Title: Gallus gallus NP_001264592.1, large ribosomal subunit protein uL15

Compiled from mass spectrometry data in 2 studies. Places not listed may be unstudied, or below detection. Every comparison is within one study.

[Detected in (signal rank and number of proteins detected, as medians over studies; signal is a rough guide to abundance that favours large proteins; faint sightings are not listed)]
upper beak epithelium [no. 180 of 1500 (1 study)]
egg tooth [no. 180 of 1400 (1 study)]
DF-1 cells (Gallus gallus with Infectious bursal disease virus) [no. 300 of 2900 (1 study)]
DF-1 cells [no. 560 of 2800 (1 study)]